## Sus scrofa XP_020957543.1 (heterogeneous nuclear ribonucleoprotein D0 isoform X3)

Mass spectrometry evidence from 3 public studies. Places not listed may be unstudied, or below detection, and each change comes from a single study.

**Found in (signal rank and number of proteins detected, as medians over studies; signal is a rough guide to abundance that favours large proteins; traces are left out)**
muscle satellite cells  no. 210 of 2700 (1 study)
heart  no. 390 of 1700 (1 study)
mandibular alveolar bone  no. 240 of 400 (1 study)
maxillary alveolar bone  no. 270 of 430 (1 study)